MTFP1 (mitochondrial fission process 1) in Sus scrofa

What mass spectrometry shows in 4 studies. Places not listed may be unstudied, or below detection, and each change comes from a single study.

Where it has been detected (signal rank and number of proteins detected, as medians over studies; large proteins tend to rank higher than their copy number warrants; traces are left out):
- heart left ventricle — rank 1400 of 3500 (1 study)
- right ventricle — rank 2000 of 5000 (1 study)
- right atrium — rank 2300 of 5200 (1 study)
- left atrium — rank 2300 of 5200 (1 study)
- left ventricle — rank 2300 of 5000 (1 study)
- stomach pylorus — rank 1900 of 3000 (1 study)
- distal colon — rank 2200 of 3200 (1 study)
- pancreatic ductal organoids — rank 3800 of 8300 (1 study)